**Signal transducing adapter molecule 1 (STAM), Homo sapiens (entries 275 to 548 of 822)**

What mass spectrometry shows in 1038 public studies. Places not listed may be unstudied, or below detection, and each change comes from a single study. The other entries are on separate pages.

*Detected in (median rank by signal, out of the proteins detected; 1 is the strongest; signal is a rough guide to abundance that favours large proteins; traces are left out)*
- MKN45 cells [rank 1400 of 2400 (1 study)]
- occipital cortex [rank 1700 of 3800 (1 study)]
- C3A cells [rank 1700 of 3400 (1 study)]
- Caki-2 cells [rank 1600 of 3300 (1 study)]
- paraganglioma [rank 1700 of 3500 (1 study)]
- monocyte-derived mature dendritic cells [rank 1800 of 3900 (1 study)]
- blastocyst [rank 2100 of 5800 (1 study)]
- NT2 cells [rank 2200 of 6100 (2 studies, 1400 to 3000)]
- Caco-2 cells (Homo sapiens with Severe acute respiratory syndrome coronavirus 2) [rank 2000 of 5100 (4 studies, 1600 to 2800)]
- HaCaT cells [rank 2600 of 8400 (3 studies, 2600 to 3600)]
- iPSC-derived neurons [rank 2300 of 6800 (6 studies, 1400 to 4600)]
- aortic endothelial cells [rank 2200 of 6100 (2 studies, 2000 to 2500)]
- colon organoids [rank 2500 of 7500 (1 study)]
- OV81.2 cells [rank 2400 of 7200 (1 study)]
- NCI-H1568 cells [rank 2400 of 7200 (1 study)]
- monocyte-derived mature dendritic cells (Homo sapiens with Human alphaherpesvirus 2) [rank 1800 of 3900 (1 study)]
- cardiac endothelial cells [rank 2600 of 8400 (1 study)]
- SU.86.86 cells [rank 2500 of 7900 (1 study)]
- blood outgrowth endothelial cells [rank 2600 of 8300 (1 study)]
- pericytes (Homo sapiens with Human immunodeficiency virus 1 with Severe acute respiratory syndrome coronavirus 2) [rank 2300 of 6500 (1 study)]
- TEX cells [rank 2400 of 6800 (1 study)]
- LP-1 cells [rank 2600 of 8100 (1 study)]
- pancreatic stellate cells [rank 1500 of 2600 (2 studies, 690 to 2300)]
- NALM-6 cells [rank 2600 of 8100 (1 study)]
- LGG275 astrocytoma cells [rank 2100 of 5300 (1 study)]
- HepG2 cells [rank 2300 of 6400 (18 studies, middle half 2100 to 3100)]
- esophagus [rank 2200 of 6000 (1 study)]
- iPSC-derived cortical neurons [rank 2100 of 5500 (2 studies, 1900 to 2300)]
- IMR-32 cells [rank 1600 of 3200 (1 study)]
- EGI-1 cells [rank 2200 of 5800 (1 study)]
- trophectoderm stem cells [rank 1600 of 3000 (1 study)]
- A549 cells (Homo sapiens with Influenza A virus) [rank 2400 of 7100 (4 studies, 2300 to 4900)]
- leukemic stem/progenitor cells [rank 2600 of 7800 (1 study)]
- SQ20B cells [rank 1600 of 3200 (1 study)]
- ECRF24 cells [rank 1700 of 3300 (1 study)]
- VCaP cells [rank 2400 of 7100 (1 study)]
- jejunal enteroids [rank 2400 of 6700 (1 study)]
- AML blasts [rank 2200 of 5800 (2 studies, 890 to 3500)]
- nasal mucosa [rank 1800 of 4000 (1 study)]
- ML-2 cells [rank 2200 of 5800 (1 study)]
- LS174T cells [rank 2000 of 4700 (2 studies, 1700 to 2300)]
- THP-1 cells [rank 2300 of 5900 (8 studies, middle half 1300 to 2900)]
- MDA-MB-468 cells [rank 2400 of 6700 (3 studies, 1300 to 4400)]
- stratum corneum [rank 1700 of 3500 (1 study)]
- microglia [rank 2500 of 7200 (1 study)]
- NCI-H1650 cells [rank 1700 of 3300 (1 study)]
- iPSC-derived astrocytes [rank 2400 of 6800 (4 studies, 2100 to 2800)]
- OCI-AML5 cells [rank 2300 of 5900 (1 study)]
- SK-HEP-1 cells [rank 1800 of 3600 (1 study)]
- H441 cells [rank 2600 of 7600 (3 studies, 1300 to 3500)]
- right atrium [rank 2100 of 5200 (2 studies, 2100 to 2200)]
- epidermis of skin equivalent [rank 1800 of 3700 (1 study)]
- dermal microvascular endothelial cells [rank 2400 of 6700 (2 studies, 1400 to 3500)]
- Panc-1 cells [rank 2300 of 5900 (7 studies, 1100 to 3000)]
- mobilized peripheral blood CD34+ cells [rank 2700 of 8300 (1 study)]
- lung endothelial cells [rank 2700 of 8500 (1 study)]
- MIA PaCa-2 cells [rank 2300 of 6100 (9 studies, middle half 2000 to 2500)]
- SiHa cells (Homo sapiens with Human papillomavirus type 16) [rank 1900 of 3900 (1 study)]
- platelets [rank 1800 of 3500 (4 studies, 1300 to 2100)]
- PANC-1 and stellate cell co-culture [rank 1400 of 2200 (1 study)]
- SKM-1 cells [rank 2300 of 6000 (1 study)]
- granulosa cells [rank 1900 of 4000 (4 studies, 1600 to 2700)]
- MM.1S cells [rank 2400 of 6400 (6 studies, 2000 to 2800)]
- neural stem cell spheroids [rank 1500 of 2600 (1 study)]
- PSN1 cells [rank 2800 of 8900 (1 study)]
- Huh7 xenograft tumor (Homo sapiens with Mus musculus) [rank 2000 of 4400 (1 study)]
- HSB-2 cells [rank 1700 of 3300 (1 study)]
- 3D bone model [rank 1700 of 3300 (1 study)]
- skeletal muscle myotubes [rank 1800 of 3400 (2 studies, 1500 to 2100)]
- BLM cells [rank 2600 of 7700 (1 study)]
- Hs 578T cells [rank 2300 of 5600 (2 studies, 1900 to 2600)]
- breast [rank 2100 of 5000 (2 studies, 1600 to 2700)]
- IMR-90 cells [rank 2600 of 7500 (1 study)]
- SF188 cells [rank 1600 of 2800 (1 study)]
- CD34+ hematopoietic stem/progenitor cells [rank 2500 of 7000 (1 study)]
- N/TERT keratinocytes [rank 2100 of 4700 (1 study)]
- MCF7 and T47D cells [rank 2600 of 7400 (1 study)]
- CD4+ T cells [rank 2700 of 7700 (3 studies, 300 to 4900)]
- Hs 766T cells [rank 1600 of 2700 (1 study)]
- MFM223 and MDA-MB-231 cells [rank 2500 of 6900 (1 study)]
- MM6 cells [rank 2300 of 5900 (1 study)]
- pancreatic duct-like organoids [rank 2200 of 5200 (2 studies, 1700 to 2700)]
- kidney organoids [rank 1900 of 3800 (2 studies, 1400 to 2400)]
- DLD-1 cells [rank 2000 of 4200 (8 studies, middle half 1600 to 2500)]
- H460 cells [rank 2100 of 4800 (2 studies, 1100 to 3200)]
- LNCaP cells [rank 2400 of 6100 (6 studies, 230 to 3300)]
- cardiac organoids [rank 2200 of 5200 (2 studies, 2100 to 2400)]
- neurons [rank 2300 of 5800 (1 study)]
- urinary bladder [rank 2100 of 4600 (1 study)]
- U251 cells [rank 2500 of 6600 (2 studies, 1500 to 3500)]
- CHME3 cells [rank 1900 of 3800 (1 study)]
- coronary artery endothelial cells [rank 2100 of 4800 (2 studies, 1500 to 2700)]
- HAP1 cells [rank 2600 of 7100 (10 studies, middle half 2300 to 3200)]
- A549-hACE2 cells (Homo sapiens with Severe acute respiratory syndrome coronavirus 2) [rank 2500 of 6700 (1 study)]
- DU145 cells [rank 2400 of 6200 (2 studies, 2300 to 2600)]
- HBEC3-KT cells [rank 2100 of 4600 (1 study)]
- stem cell-derived islets [rank 2100 of 4700 (1 study)]
- Merkel cell carcinoma xenograft tumor (Homo sapiens with Mus musculus) [rank 3200 of 11000 (1 study)]
- lung microvascular endothelial cells [rank 2100 of 4600 (1 study)]
- myocardium [rank 2400 of 6000 (1 study)]
- kidney endothelial cells [rank 2900 of 8500 (1 study)]
- double-positive cells [rank 2400 of 5800 (1 study)]
- brain endothelial cells [rank 2900 of 8500 (1 study)]
- astrocytes (Homo sapiens with Severe acute respiratory syndrome coronavirus 2) [rank 2400 of 5600 (1 study)]
- A549-hACE2 cells [rank 2600 of 6700 (1 study)]
- anterior lens capsule [rank 2300 of 5500 (1 study)]
- Ewing sarcoma xenograft tumors (Homo sapiens with Mus musculus) [rank 2400 of 5600 (1 study)]
- A549 cells (Homo sapiens with Human adenovirus C serotype 5) [rank 2400 of 5600 (1 study)]
- peripheral blood mononuclear cells [rank 2500 of 6100 (4 studies, 1700 to 3300)]
- telencephalic organoids [rank 2400 of 5900 (1 study)]
- frontal lobe [rank 1700 of 3000 (1 study)]
- induced hepatocytes [rank 2400 of 5900 (1 study)]
- BT-474 cells [rank 2500 of 6100 (3 studies, 1200 to 3300)]
- chronic lymphocytic leukemia cells [rank 2000 of 3800 (3 studies, 1100 to 2600)]
- neural progenitor cells [rank 2700 of 7300 (3 studies, 2400 to 2900)]
- H1792 cells [rank 1700 of 2900 (1 study)]
- NCI-H2030 cells [rank 2400 of 5600 (2 studies, 1700 to 3100)]
- A375 cells [rank 2500 of 5900 (10 studies, middle half 2300 to 3000)]
- heart left ventricle [rank 2400 of 5500 (3 studies, 1800 to 2700)]
- EOL-1 cells [rank 2400 of 5900 (1 study)]
- CHLA-266 cells [rank 1700 of 2700 (1 study)]
- PC-3 cells [rank 2600 of 6600 (8 studies, middle half 2200 to 2800)]
- glioma stem cells [rank 3000 of 8500 (2 studies, 1700 to 4200)]
- Caki-1 cells [rank 1900 of 3400 (1 study)]
- HD-MB03 cells [rank 2100 of 4300 (2 studies, 1800 to 2400)]
- H4 neuroglioma cells [rank 1900 of 3500 (1 study)]
- brain microvascular endothelial cells [rank 2600 of 6500 (2 studies, 2000 to 3200)]
- left ventricle [rank 2300 of 5000 (5 studies, 2100 to 2400)]
- MelJuSo cells [rank 2600 of 6700 (1 study)]
- CD34+ bone marrow cells [rank 2100 of 4100 (1 study)]
- iris [rank 1700 of 2800 (1 study)]
- LX-2 cells [rank 2800 of 7300 (2 studies, 2100 to 3500)]
- endometrium [rank 2000 of 4000 (1 study)]
- A2780 cells [rank 2500 of 6100 (4 studies, 1400 to 3000)]
- lung tumor [rank 2400 of 5700 (4 studies, 1800 to 3200)]
- pancreatic cancer cell lines [rank 1900 of 3500 (1 study)]
- HEK293 cells [rank 2600 of 6200 (42 studies, middle half 2000 to 3200)]
- HFFF2 cells (Homo sapiens with Human betaherpesvirus 5) [rank 2700 of 6800 (1 study)]
- MD55A3 cells [rank 2900 of 7700 (1 study)]
- HMC3 cells [rank 2900 of 8100 (2 studies, 2000 to 3900)]
- proximal tubular epithelial cells [rank 2600 of 6400 (1 study)]
- HT-1080 cells [rank 2700 of 6600 (4 studies, 880 to 3400)]
- HPDE cells [rank 1700 of 2500 (1 study)]
- astrocytes (Homo sapiens with Human immunodeficiency virus 1 with Severe acute respiratory syndrome coronavirus 2) [rank 2500 of 5600 (1 study)]
- right atrial appendage [rank 2100 of 3900 (1 study)]
- HT-29 cells [rank 2900 of 7500 (5 studies, 1200 to 4400)]
- JeKo-1 cells [rank 2500 of 5500 (1 study)]
- substantia nigra [rank 2300 of 5000 (2 studies, 2100 to 2600)]
- 293T cells [rank 2400 of 5400 (2 studies, 2000 to 2900)]
- astrocytes [rank 2500 of 5600 (1 study)]
- CCRF-CEM cells [rank 2000 of 3600 (1 study)]
- SW620 cells [rank 2700 of 6700 (4 studies, 2400 to 4700)]
- myotubes [rank 2300 of 4800 (1 study)]
- CaOV3 cells [rank 2400 of 5000 (1 study)]
- thymus [rank 1800 of 3100 (1 study)]
- aortic valve [rank 2100 of 3800 (1 study)]
- 293T cells (Homo sapiens with Severe acute respiratory syndrome coronavirus 2) [rank 2900 of 7600 (1 study)]
- left atrium [rank 2400 of 5300 (1 study)]
- liver [rank 2700 of 6600 (4 studies, 1500 to 4000)]
- ovarian tumor [rank 2900 of 7300 (3 studies, 2700 to 3200)]
- foreskin fibroblasts [rank 2300 of 4900 (2 studies, 1700 to 3000)]
- iPSC-derived microglia [rank 2800 of 6700 (2 studies, 2100 to 3400)]
- cervical squamous cell carcinoma cells [rank 2700 of 6300 (1 study)]
- Expi293F cells [rank 2000 of 3400 (1 study)]
- melanoma [rank 2900 of 7400 (2 studies, 2200 to 3600)]
- skin mast cells [rank 1800 of 2900 (1 study)]
- iPSC-derived endothelial cells [rank 2800 of 6700 (1 study)]
- monocyte-derived macrophages [rank 2600 of 5700 (6 studies, 2000 to 3900)]
- adipose tissue mast cells [rank 1800 of 3000 (1 study)]
- trophoblast stem cells [rank 2500 of 5200 (2 studies, 1100 to 3900)]
- lymphoma cell lines [rank 3300 of 9100 (1 study)]
- choroid plexus organoids [rank 2700 of 6300 (1 study)]
- NB4 cells [rank 2600 of 6000 (1 study)]
- KBM-7 cells [rank 3000 of 7500 (1 study)]
- SK-MEL-147 cells [rank 3000 of 8000 (1 study)]
- ACHN cells [rank 2000 of 3400 (1 study)]
- NCI-H838 cells [rank 1900 of 3100 (1 study)]
- pancreatic cancer cells [rank 2900 of 7000 (2 studies, 2800 to 2900)]
- H226 cells [rank 1900 of 3100 (1 study)]
- aortic smooth muscle cells [rank 2500 of 5300 (1 study)]
- N/TERT-1 keratinocytes [rank 2900 of 6900 (1 study)]
- giant cell tumor of bone cells [rank 2900 of 7000 (1 study)]
- Huh7 cells (Homo sapiens with Severe acute respiratory syndrome coronavirus 2) [rank 2600 of 5900 (2 studies, 1900 to 3400)]
- RPTEC/TERT1 cells [rank 2000 of 3300 (2 studies, 1800 to 2100)]
- NCI-H292 cells [rank 2700 of 6000 (1 study)]
- KYSE-270 cells [rank 3100 of 8300 (1 study)]
- SIG-M5 cells [rank 2600 of 5800 (1 study)]
- NBL-S cells [rank 2200 of 3900 (1 study)]
- iPS cells [rank 2900 of 7100 (2 studies, 2500 to 3400)]
- left ventricle myocardium [rank 1800 of 2700 (1 study)]
- A549 cells (Homo sapiens with Influenza B virus) [rank 2500 of 5300 (1 study)]
- cardiac fibroblasts [rank 2200 of 3900 (1 study)]
- circulating osteoprogenitor cells [rank 1900 of 2900 (1 study)]
- U-937 cells [rank 2800 of 6400 (3 studies, 2300 to 2800)]
- urothelial tumor cells [rank 2100 of 3700 (1 study)]
- skin [rank 2000 of 3400 (7 studies, 1700 to 3200)]
- Mono-Mac-6 cells [rank 2700 of 6000 (1 study)]
- UPMD2 cells [rank 2000 of 3200 (1 study)]
- SW48 cells [rank 2000 of 3400 (1 study)]
- midbrain organoids [rank 2300 of 4400 (2 studies, 1100 to 3500)]
- AML cells [rank 2700 of 5800 (4 studies, 2400 to 4500)]
- NCI-H1975 cells [rank 2600 of 5500 (2 studies, 1900 to 3200)]
- pericytes [rank 2800 of 6500 (1 study)]
- DKFZ-BT40 cells [rank 2600 of 5600 (1 study)]
- right ventricle myocardium [rank 1800 of 2600 (1 study)]
- blood neutrophils [rank 2200 of 4000 (5 studies, 1500 to 2700)]
- cancer-associated fibroblasts [rank 2900 of 6700 (2 studies, 810 to 4900)]
- kidney tubulointerstitium [rank 2900 of 6800 (1 study)]
- GP2d cells [rank 2800 of 6200 (1 study)]
- metastatic pancreatic ductal adenocarcinoma tumor [rank 2900 of 7000 (1 study)]
- skeletal muscle [rank 2000 of 3200 (3 studies, 1200 to 2300)]
- iPSC-derived podocytes [rank 2100 of 3400 (1 study)]
- organotypic epidermis [rank 2900 of 6700 (1 study)]
- peripheral blood leukocytes [rank 2300 of 4100 (1 study)]
- mature monocyte-derived dendritic cells (Homo sapiens with human herpesvirus 1) [rank 2200 of 3800 (1 study)]
- melanoma tumor [rank 1800 of 2700 (1 study)]
- neutrophils [rank 2300 of 4100 (2 studies, 2000 to 2500)]
- naive T cells [rank 2600 of 5400 (1 study)]
- MOLM-13 cells [rank 2700 of 5800 (3 studies, 900 to 3200)]
- Huh7 cells [rank 3000 of 7400 (9 studies, middle half 3000 to 3400)]
- osteosarcoma cells [rank 3000 of 7100 (1 study)]
- lung [rank 2600 of 5300 (6 studies, 1600 to 3300)]
- OCI-AML2 cells [rank 2600 of 5200 (2 studies, 2200 to 3000)]
- ES-2 cells [rank 2500 of 4800 (1 study)]
- liver metastasis [rank 3000 of 7000 (1 study)]
- LUHMES cells [rank 2500 of 4700 (2 studies, 1500 to 3400)]
- 451Lu cells [rank 2300 of 4000 (1 study)]
- HaCaT cells (Homo sapiens with Human alphaherpesvirus 1) [rank 2700 of 5800 (1 study)]
- iPSC-derived cardiac cells [rank 3000 of 6800 (1 study)]
- hESC-derived organoids [rank 3000 of 7200 (1 study)]
- HSMM-C3 cells [rank 2300 of 4100 (1 study)]
- monocyte-derived mature dendritic cells (Homo sapiens with Human alphaherpesvirus 1) [rank 2200 of 3900 (1 study)]
- DKFZ-BT66 cells [rank 2700 of 5700 (1 study)]
- pancreas [rank 2900 of 6300 (2 studies, 2600 to 3200)]
- LS180 cells [rank 3800 of 11000 (1 study)]
- naive pluripotent stem cells [rank 2400 of 4300 (1 study)]
- bronchoalveolar lavage fluid [rank 2500 of 4600 (1 study)]
- HUVEC [rank 2900 of 6300 (6 studies, 760 to 3300)]
- PLB-985 cells [rank 2800 of 5900 (1 study)]
- WM239A cells [rank 3100 of 7200 (1 study)]
- LN-229 cells [rank 2000 of 2900 (1 study)]
- bone marrow mesenchymal stem cells [rank 2700 of 5500 (2 studies, 2400 to 3000)]
- head and neck squamous cell carcinoma tumor [rank 3500 of 9200 (1 study)]
- OVCAR-3 cells [rank 3400 of 8700 (2 studies, 3200 to 3600)]
- Tig120 fibroblasts [rank 2200 of 3500 (1 study)]
- pleura [rank 2700 of 5500 (1 study)]
- OCI-AML3 cells [rank 2600 of 5100 (2 studies, 2500 to 2700)]
- Hep3B2.1-7 cells [rank 3000 of 6600 (1 study)]
- OECM-1 cells [rank 3000 of 6700 (1 study)]
- SCC13 cells [rank 2400 of 4400 (1 study)]
- PEER cells [rank 2200 of 3400 (1 study)]
- colorectal tumor [rank 2900 of 6100 (3 studies, 2600 to 3900)]
- prostate cancer cells [rank 3400 of 8400 (2 studies, 3300 to 3600)]
- Calu-3 cells (Homo sapiens with Severe acute respiratory syndrome coronavirus 2) [rank 3200 of 7400 (3 studies, 2400 to 3400)]
- glioblastoma tumor [rank 2100 of 3100 (1 study)]
- BE(2)-C cells [rank 2800 of 5400 (2 studies, 2100 to 3400)]
- OV231 cells [rank 3200 of 7200 (1 study)]
- THP-1 macrophages [rank 2800 of 5500 (7 studies, 1500 to 3200)]
- umbilical vein endothelial cells [rank 2900 of 5900 (3 studies, 2500 to 3200)]
- SNU-423 cells [rank 3100 of 6600 (1 study)]
- patient-derived tumoroids [rank 3100 of 6600 (1 study)]
- gastric cancer cell lines [rank 3300 of 7500 (1 study)]
- pancreatic stroma [rank 2800 of 5300 (1 study)]
- A431 cells [rank 3400 of 7900 (3 studies, 1400 to 3900)]
- kidney [rank 2500 of 4200 (2 studies, 1400 to 3600)]
- QBI-293 cells [rank 3200 of 7000 (1 study)]
- U1 cells (Homo sapiens with Human immunodeficiency virus 1) [rank 3100 of 6400 (1 study)]
- PNT1A cells [rank 2800 of 5300 (1 study)]
- PEO1 cells [rank 3100 of 6300 (1 study)]
- MO3.13 cells [rank 2200 of 3200 (1 study)]
- 22Rv1 cells [rank 2900 of 5600 (6 studies, 1300 to 3800)]
- MDA-MB-415 cells [rank 2500 of 4000 (1 study)]
- Caco-2 cells [rank 2800 of 5200 (5 studies, 2200 to 2900)]
- SW1463 cells [rank 3600 of 8600 (1 study)]